**efhd2 – EF-hand domain family, member D2, Danio rerio [Q1LVD7]**

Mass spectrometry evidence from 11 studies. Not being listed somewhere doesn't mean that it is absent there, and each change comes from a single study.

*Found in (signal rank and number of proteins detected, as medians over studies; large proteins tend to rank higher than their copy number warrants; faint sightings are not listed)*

- larval trunk [rank 450 of 5700 (1 study)]
- sperm [rank 650 of 4700 (1 study)]
- eye [rank 510 of 2700 (1 study)]
- atrium [rank 1100 of 5300 (1 study)]
- gastrointestinal tract [rank 720 of 1700 (1 study)]
- endothelial cells [rank 920 of 2000 (1 study)]
- embryo [rank 1100 of 2700 (2 studies, 1100 to 1200)]
- liver [rank 1600 of 5200 (1 study)]
- ventricle [rank 1600 of 5000 (1 study)]
- PAC2 cells [rank 2000 of 6400 (1 study)]

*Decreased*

- day 18 (early stationary phase) vs day 7 (mid-exponential phase), in zebrafish PAC2 embryonic cell line cultured cells: 1.5-fold (n=3)

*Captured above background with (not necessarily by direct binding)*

- AHA-labeled (12 h, day) vs unlabeled control, in BONCAT (DBCO-agarose click) pull-downs from whole zebrafish larvae: quantified only in AHA day (n=3)